Small molecules identified in dust from children's mattresses (children without asthma)

Dust was collected from the mattresses of children without asthma and analysed by liquid chromatography with tandem mass spectrometry. Compounds were named by matching fragment spectra against reference libraries. Mattress dust gathers shed skin, sweat, food residues, personal care products and material from furniture and building materials, so it records both the child and the home environment.

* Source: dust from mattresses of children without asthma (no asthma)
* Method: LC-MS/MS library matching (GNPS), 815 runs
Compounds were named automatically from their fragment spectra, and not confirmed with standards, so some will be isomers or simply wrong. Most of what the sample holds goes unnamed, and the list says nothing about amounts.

* Tryptophan — found in 512 of 815 runs
* Phenylalanine — found in 469 of 815 runs
* Ensulizole — found in 209 of 815 runs
* Piperine — found in 122 of 815 runs
* Sinapine — found in 112 of 815 runs
* 1,4a-Dimethyl-9-oxo-7-propan-2-yl-3,4,10,10a-tetrahydro-2H-phenanthrene-1-carboxylic acid — found in 70 of 815 runs

Ensulizole is a water-soluble UV filter used in sunscreens and cosmetics, so its presence points to transfer from treated skin. Piperine, the pungent alkaloid of black pepper, and sinapine, a choline ester abundant in mustard and rapeseed, are food-derived. The phenanthrene carboxylic acid is an oxidized abietane-type diterpene resin acid, typical of pine wood and rosin-based materials.